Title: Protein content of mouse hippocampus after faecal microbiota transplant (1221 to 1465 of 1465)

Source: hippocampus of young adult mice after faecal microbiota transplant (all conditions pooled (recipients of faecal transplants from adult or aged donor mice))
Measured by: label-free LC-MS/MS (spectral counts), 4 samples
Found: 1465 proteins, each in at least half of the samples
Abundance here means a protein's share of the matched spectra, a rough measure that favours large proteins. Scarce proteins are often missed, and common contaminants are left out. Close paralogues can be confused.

rank	gene name	accession	protein	abundance (ppm)
1221	Txn2	P97493	Thioredoxin, mitochondrial	84
1222	Hars1	Q61035	Histidine--tRNA ligase, cytoplasmic	84
1223	Ubxn6	Q99PL6	UBX domain-containing protein 6	84
1224	Rhog	P84096	Rho-related GTP-binding protein RhoG	84
1225	Eif3j1	Q3UGC7	Eukaryotic translation initiation factor 3 subunit J-A	84
1226	Bola2	Q8BGS2	BolA-like protein 2	84
1227	Cnksr2	Q80YA9	Connector enhancer of kinase suppressor of ras 2	84
1228	Uso1	Q9Z1Z0	General vesicular transport factor p115	84
1229	Rbbp4	Q60972	Histone-binding protein RBBP4	82
1230	Rps11	P62281	Small ribosomal subunit protein uS17	82
1231	Rbbp9	O88851	Serine hydrolase RBBP9	80
1232	Shank3	Q4ACU6	SH3 and multiple ankyrin repeat domains protein 3	80
1233	Ndrg1	Q62433	Protein NDRG1	80
1234	Ppm1h	Q3UYC0	Protein phosphatase 1H	80
1235	Pef1	Q8BFY6	Peflin	77
1236	Tf	Q921I1	Serotransferrin	77
1237	Akr7a2	Q8CG76	Aflatoxin B1 aldehyde reductase member 2	77
1238	Tsr2	Q8C8T8	Pre-rRNA-processing protein TSR2 homolog	76
1239	Gorasp2	Q99JX3	Golgi reassembly-stacking protein 2	76
1240	Eif3a	P23116	Eukaryotic translation initiation factor 3 subunit A	76
1241	Cmas	Q99KK2	N-acylneuraminate cytidylyltransferase	76
1242	Mtfr1l	Q9CWE0	Mitochondrial fission regulator 1-like	76
1243	Mtarc2	Q922Q1	Mitochondrial amidoxime reducing component 2	76
1244	Vars1	Q9Z1Q9	Valine--tRNA ligase	75
1245	Scp2	P32020	Sterol carrier protein 2	75
1246	Sccpdh	Q8R127	Saccharopine dehydrogenase-like oxidoreductase	75
1247	Pcca	Q91ZA3	Propionyl-CoA carboxylase alpha chain, mitochondrial	75
1248	Dctn3	Q9Z0Y1	Dynactin subunit 3	75
1249	Cttnbp2	B9EJA2	Cortactin-binding protein 2	75
1250	Sh3gl1	Q62419	Endophilin-A2	74
1251	Tomm20	Q9DCC8	Mitochondrial import receptor subunit TOM20 homolog	74
1252	Efhc1	Q9D9T8	EF-hand domain-containing protein 1	74
1253	Cask	O70589	Peripheral plasma membrane protein CASK	74
1254	Nlgn2	Q69ZK9	Neuroligin-2	74
1255	Rnpep	Q8VCT3	Aminopeptidase B	74
1256	Upf1	Q9EPU0	Regulator of nonsense transcripts 1	72
1257	Lmnb1	P14733	Lamin-B1	72
1258	Ehd1	Q9WVK4	EH domain-containing protein 1	72
1259	Rab35	Q6PHN9	Ras-related protein Rab-35	72
1260	Rpl18a	P62717	Large ribosomal subunit protein eL20	70
1261	Glrx	Q9QUH0	Glutaredoxin-1	70
1262	Arhgap44	Q5SSM3	Rho GTPase-activating protein 44	67
1263	Eif4a1	P60843	Eukaryotic initiation factor 4A-I	67
1264	Rabl6	Q5U3K5	Rab-like protein 6	67
1265	Numbl	O08919	Numb-like protein	67
1266	Eif4g1	Q6NZJ6	Eukaryotic translation initiation factor 4 gamma 1	67
1267	Dcps	Q9DAR7	m7GpppX diphosphatase	67
1268	Adcy5	P84309	Adenylate cyclase type 5	65
1269	Chgb	P16014	Secretogranin-1	65
1270	Sort1	Q6PHU5	Sortilin	65
1271	Pfdn4	Q3UWL8	Prefoldin subunit 4	63
1272	Ganab	Q8BHN3	Neutral alpha-glucosidase AB	63
1273	Tsn	Q62348	Translin	63
1274	Glrx5	Q80Y14	Glutaredoxin-related protein 5, mitochondrial	63
1275	Snta1	Q61234	Alpha-1-syntrophin	61
1276	Nol3	Q9D1X0	Nucleolar protein 3	61
1277	Pld3	O35405	5'-3' exonuclease PLD3	61
1278	Rpl9	P51410	Large ribosomal subunit protein uL6	61
1279	Snrpd1	P62315	Small nuclear ribonucleoprotein Sm D1	58
1280	Gspt1	Q8R050	Eukaryotic peptide chain release factor GTP-binding subunit ERF3A	58
1281	Eif5	P59325	Eukaryotic translation initiation factor 5	58
1282	Hacd3	Q8K2C9	Very-long-chain (3R)-3-hydroxyacyl-CoA dehydratase 3	58
1283	Hsbp1	Q9CQZ1	Heat shock factor-binding protein 1	58
1284	Ube2k	P61087	Ubiquitin-conjugating enzyme E2 K	58
1285	Gsto1	O09131	Glutathione S-transferase omega-1	58
1286	Pde1a	Q61481	Dual specificity calcium/calmodulin-dependent 3',5'-cyclic nucleotide phosphodiesterase 1A	58
1287	Bcat1	P24288	Branched-chain-amino-acid aminotransferase, cytosolic	58
1288	Cpne4	Q8BLR2	Copine-4	58
1289	Rtcb	Q99LF4	RNA-splicing ligase RtcB homolog	58
1290	Cops6	O88545	COP9 signalosome complex subunit 6	58
1291	Armc1	Q9D7A8	Armadillo repeat-containing protein 1	56
1292	Gria3	Q9Z2W9	Glutamate receptor 3	56
1293	Mark1	Q8VHJ5	Serine/threonine-protein kinase MARK1	56
1294	Rps23	P62267	Small ribosomal subunit protein uS12	56
1295	Txnrd1	Q9JMH6	Thioredoxin reductase 1, cytoplasmic	56
1296	G6pdx	Q00612	Glucose-6-phosphate 1-dehydrogenase X	56
1297	Lin7b	O88951	Protein lin-7 homolog B	56
1298	Nmt1	O70310	Glycylpeptide N-tetradecanoyltransferase 1	56
1299	Cyb5a	P56395	Cytochrome b5	56
1300	Grk2	Q99MK8	Beta-adrenergic receptor kinase 1	56
1301	Hibch	Q8QZS1	3-hydroxyisobutyryl-CoA hydrolase, mitochondrial	56
1302	Ubr4	A2AN08	E3 ubiquitin-protein ligase UBR4	55
1303	Camkk1	Q8VBY2	Calcium/calmodulin-dependent protein kinase kinase 1	52
1304	Eif2s1	Q6ZWX6	Eukaryotic translation initiation factor 2 subunit 1	51
1305	Dctn4	Q8CBY8	Dynactin subunit 4	51
1306	Olfm1	O88998	Noelin	51
1307	Arf4	P61750	ADP-ribosylation factor 4	51
1308	Lrrc7	Q80TE7	Leucine-rich repeat-containing protein 7	51
1309	Ipo5	Q8BKC5	Importin-5	51
1310	Wdr13	Q91V09	WD repeat-containing protein 13	51
1311	Ruvbl1	P60122	RuvB-like 1	51
1312	Farsb	Q9WUA2	Phenylalanine--tRNA ligase beta subunit	51
1313	Rpl7a	P12970	Large ribosomal subunit protein eL8	51
1314	Rab3gap1	Q80UJ7	Rab3 GTPase-activating protein catalytic subunit	51
1315	Fgf12	P61329	Fibroblast growth factor 12	51
1316	Capza1	P47753	F-actin-capping protein subunit alpha-1	51
1317	Nudt10	P0C027	Diphosphoinositol polyphosphate phosphohydrolase 3-alpha	51
1318	Eipr1	Q8K0G5	EARP and GARP complex-interacting protein 1	51
1319	Dnpep	Q9Z2W0	Aspartyl aminopeptidase	51
1320	Septin4	P28661	Septin-4	51
1321	Atad3a	Q925I1	ATPase family AAA domain-containing protein 3A	51
1322	Caprin1	Q60865	Caprin-1	51
1323	Stxbp5l	Q5DQR4	Syntaxin-binding protein 5-like	51
1324	Aco1	P28271	Cytoplasmic aconitate hydratase	51
1325	Lrrc47	Q505F5	Leucine-rich repeat-containing protein 47	51
1326	Rps6	P62754	Small ribosomal subunit protein eS6	51
1327	Unc13a	Q4KUS2	Protein unc-13 homolog A	51
1328	Agl	F8VPN4	Glycogen debranching enzyme	51
1329	Ccny	Q8BGU5	Cyclin-Y	51
1330	Alyref	O08583	THO complex subunit 4	49
1331	Rpl13	P47963	Large ribosomal subunit protein eL13	49
1332	Cyb5r3	Q9DCN2	NADH-cytochrome b5 reductase 3	49
1333	Fn3krp	Q8K274	Ketosamine-3-kinase	49
1334	Serpinb6	Q60854	Serpin B6	49
1335	Fam98b	Q80VD1	Protein FAM98B	49
1336	Rbm14	Q8C2Q3	RNA-binding protein 14	49
1337	Rps15	P62843	Small ribosomal subunit protein uS19	49
1338	Timm10b	Q9WV96	Mitochondrial import inner membrane translocase subunit Tim10 B	46
1339	Ndufb3	Q9CQZ6	NADH dehydrogenase [ubiquinone] 1 beta subcomplex subunit 3	46
1340	Cacna2d3	Q9Z1L5	Voltage-dependent calcium channel subunit alpha-2/delta-3	46
1341	Phpt1	Q9DAK9	14 kDa phosphohistidine phosphatase	46
1342	Srm	Q64674	Spermidine synthase	46
1343	Faah	O08914	Fatty-acid amide hydrolase 1	46
1344	Banf1	O54962	Barrier-to-autointegration factor	46
1345	Gdap1	O88741	Ganglioside-induced differentiation-associated protein 1	46
1346	Akr1b8	P45377	Aldose reductase-related protein 2	46
1347	Cnbp	P53996	CCHC-type zinc finger nucleic acid binding protein	46
1348	Fth1	P09528	Ferritin heavy chain	46
1349	Gabrb3	P63080	Gamma-aminobutyric acid receptor subunit beta-3	46
1350	Gk	Q64516	Glycerol kinase	46
1351	Fbxl16	A2RT62	F-box/LRR-repeat protein 16	46
1352	Clybl	Q8R4N0	Citramalyl-CoA lyase, mitochondrial	46
1353	Hsd17b4	P51660	Peroxisomal multifunctional enzyme type 2	46
1354	Rcn2	Q8BP92	Reticulocalbin-2	46
1355	Tecpr1	Q80VP0	Tectonin beta-propeller repeat-containing protein 1	46
1356	Psmd12	Q9D8W5	26S proteasome non-ATPase regulatory subunit 12	46
1357	Oga	Q9EQQ9	Protein O-GlcNAcase	46
1358	Strn	O55106	Striatin	46
1359	C1qb	P14106	Complement C1q subcomponent subunit B	46
1360	Adcy9	P51830	Adenylate cyclase type 9	46
1361	Asphd2	Q80VP9	Aspartate beta-hydroxylase domain-containing protein 2	46
1362	Aspa	Q8R3P0	Aspartoacylase	46
1363	Gart	Q64737	Trifunctional purine biosynthetic protein adenosine-3	46
1364	Hnrnph3	D3Z3N4	Heterogeneous nuclear ribonucleoprotein H3	46
1365	Trim28	Q62318	Transcription intermediary factor 1-beta	46
1366	Kif1a	P33173	Kinesin-like protein KIF1A	46
1367	Pcyt2	Q922E4	Ethanolamine-phosphate cytidylyltransferase	44
1368	Neb	A0A571BF58	Nebulin	44
1369	Srpk2	O54781	SRSF protein kinase 2	42
1370	Tspan2	Q922J6	Tetraspanin-2	38
1371	Adam11	Q9R1V4	Disintegrin and metalloproteinase domain-containing protein 11	38
1372	Por	P37040	NADPH--cytochrome P450 reductase	38
1373	Nrn1	Q8CFV4	Neuritin	38
1374	Pfdn1	Q9CWM4	Prefoldin subunit 1	38
1375	Pepd	Q11136	Xaa-Pro dipeptidase	38
1376	Kif5b	Q61768	Kinesin-1 heavy chain	38
1377	Plpbp	Q9Z2Y8	Pyridoxal phosphate homeostasis protein	38
1378	Snu13	Q9D0T1	NHP2-like protein 1	38
1379	Stk39	Q9Z1W9	STE20/SPS1-related proline-alanine-rich protein kinase	38
1380	Aldh1b1	Q9CZS1	Aldehyde dehydrogenase X, mitochondrial	38
1381	Pak2	Q8CIN4	Serine/threonine-protein kinase PAK 2	38
1382	Ppp2r5c	Q60996	Serine/threonine-protein phosphatase 2A 56 kDa regulatory subunit gamma isoform	38
1383	Samm50	Q8BGH2	Sorting and assembly machinery component 50 homolog	38
1384	Nlgn3	Q8BYM5	Neuroligin-3	38
1385	Sf3b3	Q921M3	Splicing factor 3B subunit 3	38
1386	Ap3m2	Q8R2R9	AP-3 complex subunit mu-2	38
1387	Nceh1	Q8BLF1	Neutral cholesterol ester hydrolase 1	38
1388	Clu	Q06890	Clusterin	38
1389	Cops2	P61202	COP9 signalosome complex subunit 2	38
1390	Ube2m	P61082	NEDD8-conjugating enzyme Ubc12	38
1391	Rpl10a	P53026	Large ribosomal subunit protein uL1	38
1392	Rpl6	P47911	Large ribosomal subunit protein eL6	38
1393	Pfdn2	O70591	Prefoldin subunit 2	38
1394	Rpl13a	P19253	Large ribosomal subunit protein uL13	38
1395	Decr1	Q9CQ62	2,4-dienoyl-CoA reductase [(3E)-enoyl-CoA-producing], mitochondrial	38
1396	Gss	P51855	Glutathione synthetase	38
1397	Rpl14	Q9CR57	Large ribosomal subunit protein eL14	38
1398	Safb	D3YXK2	Scaffold attachment factor B1	38
1399	Cd200	O54901	OX-2 membrane glycoprotein	38
1400	Cbr3	Q8K354	Carbonyl reductase [NADPH] 3	29
1401	Robo3	Q9Z2I4	Roundabout homolog 3	29
1402	Usp9x	P70398	Ubiquitin carboxyl-terminal hydrolase 9X	29
1403	Snx2	Q9CWK8	Sorting nexin-2	29
1404	Dnajb6	O54946	DnaJ homolog subfamily B member 6	29
1405	Pdap1	Q3UHX2	28 kDa heat- and acid-stable phosphoprotein	29
1406	Nampt	Q99KQ4	Nicotinamide phosphoribosyltransferase	29
1407	Acot9	Q9R0X4	Acyl-coenzyme A thioesterase 9, mitochondrial	29
1408	Src	P05480	Proto-oncogene tyrosine-protein kinase Src	29
1409	Utp20	Q5XG71	Small subunit processome component 20 homolog	26
1410	Stam	P70297	Signal transducing adapter molecule 1	26
1411	Gmpr	Q9DCZ1	GMP reductase 1	26
1412	Tmed10	Q9D1D4	Transmembrane emp24 domain-containing protein 10	26
1413	Osbp	Q3B7Z2	Oxysterol-binding protein 1	26
1414	Srsf11	E9Q6E5	Serine and arginine-rich splicing factor 11	26
1415	Ptprn2	P80560	Receptor-type tyrosine-protein phosphatase N2	26
1416	Gpc1	Q9QZF2	Glypican-1	26
1417	Eif3c	Q8R1B4	Eukaryotic translation initiation factor 3 subunit C	26
1418	Snph	Q80U23	Syntaphilin	26
1419	Gas7	Q60780	Growth arrest-specific protein 7	26
1420	Elavl1	P70372	ELAV-like protein 1	26
1421	Sec31a	Q3UPL0	Protein transport protein Sec31A	26
1422	Mat2a	Q3THS6	S-adenosylmethionine synthase isoform type-2	26
1423	Kiaa1671	Q8BRV5	Uncharacterized protein KIAA1671	26
1424	Rps13	P62301	Small ribosomal subunit protein uS15	26
1425	Slk	O54988	STE20-like serine/threonine-protein kinase	26
1426	Gaa	P70699	Lysosomal alpha-glucosidase	26
1427	Pex5l	Q8C437	PEX5-related protein	26
1428	Cops5	O35864	COP9 signalosome complex subunit 5	26
1429	Psmd6	Q99JI4	26S proteasome non-ATPase regulatory subunit 6	26
1430	Sacm1l	Q9EP69	Phosphatidylinositol-3-phosphatase SAC1	26
1431	Lingo1	Q9D1T0	Leucine-rich repeat and immunoglobulin-like domain-containing nogo receptor-interacting protein 1	26
1432	S100a13	P97352	Protein S100-A13	26
1433	Scn2b	Q56A07	Sodium channel regulatory subunit beta-2	26
1434	Cntn2	Q61330	Contactin-2	26
1435	Tmem263	Q9DAM7	Transmembrane protein 263	26
1436	Ufm1	P61961	Ubiquitin-fold modifier 1	26
1437	Syt7	Q9R0N7	Synaptotagmin-7	23
1438	Mars1	Q68FL6	Methionine--tRNA ligase, cytoplasmic	23
1439	Vcpip1	Q8CDG3	Deubiquitinating protein VCPIP1	23
1440	Chordc1	Q9D1P4	Cysteine and histidine-rich domain-containing protein 1	23
1441	Cdc42ep4	Q9JM96	Cdc42 effector protein 4	23
1442	Adprh	P54923	ADP-ribosylhydrolase ARH1	23
1443	Ppp1r9a	H3BJD6	Neurabin-1	23
1444	Aldh1a1	P24549	Aldehyde dehydrogenase 1A1	23
1445	Ralgapb	Q8BQZ4	Ral GTPase-activating protein subunit beta	23
1446	Lrrc59	Q922Q8	Leucine-rich repeat-containing protein 59	23
1447	Agfg2	Q80WC7	Arf-GAP domain and FG repeat-containing protein 2	23
1448	Stk24	Q99KH8	Serine/threonine-protein kinase 24	23
1449	Sptb	P15508	Spectrin beta chain, erythrocytic	23
1450	Gps1	Q99LD4	COP9 signalosome complex subunit 1	23
1451	Arhgef7	Q9ES28	Rho guanine nucleotide exchange factor 7	23
1452	Gcn1	E9PVA8	Stalled ribosome sensor GCN1	23
1453	Tpr	F6ZDS4	Nucleoprotein TPR	23
1454	Fsd1	Q7TPM6	Fibronectin type III and SPRY domain-containing protein 1	19
1455	Nisch	Q80TM9	Nischarin	19
1456	Comtd1	Q8BIG7	Catechol O-methyltransferase domain-containing protein 1	19
1457	Psmd14	O35593	26S proteasome non-ATPase regulatory subunit 14	19
1458	Kctd16	Q5DTY9	BTB/POZ domain-containing protein KCTD16	19
1459	Btf3l4	Q9CQH7	Transcription factor BTF3 homolog 4	19
1460	Gcdh	Q60759	Glutaryl-CoA dehydrogenase, mitochondrial	19
1461	Cpne7	Q0VE82	Copine-7	19
1462	Acadsb	Q9DBL1	Short/branched chain specific acyl-CoA dehydrogenase, mitochondrial	19
1463	Them4	Q3UUI3	Acyl-coenzyme A thioesterase THEM4	19
1464	Eif3i	Q9QZD9	Eukaryotic translation initiation factor 3 subunit I	19
1465	Eif1	P48024	Eukaryotic translation initiation factor 1	19